# Pseudomonas aeruginosa PA1591 – DUF599 family protein [Q9I3D0]

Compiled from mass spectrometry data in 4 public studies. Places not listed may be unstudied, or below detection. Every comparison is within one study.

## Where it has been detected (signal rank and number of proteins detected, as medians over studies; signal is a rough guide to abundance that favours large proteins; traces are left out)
cultured cells: rank 1700 of 3100 (2 studies, 1600 to 1700)
cultured cells (Pseudomonas aeruginosa with Pseudomonas phage phiKZ): rank 1700 of 3000 (2 studies, 1600 to 1800)
cultured cells (Pseudomonas aeruginosa with Pseudomonas phage WCHPA-P1): rank 2100 of 3400 (1 study)

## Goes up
carbenicillin (4 h) vs untreated 4 h control, in Pseudomonas aeruginosa clinical isolate LESB58 grown in cation-adjusted Mueller-Hinton broth: 2× (n=4)

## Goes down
hydrogen peroxide (2 h) vs untreated 2 h control, in Pseudomonas aeruginosa clinical isolate LESB58 grown in cation-adjusted Mueller-Hinton broth: 1.6× (n=4)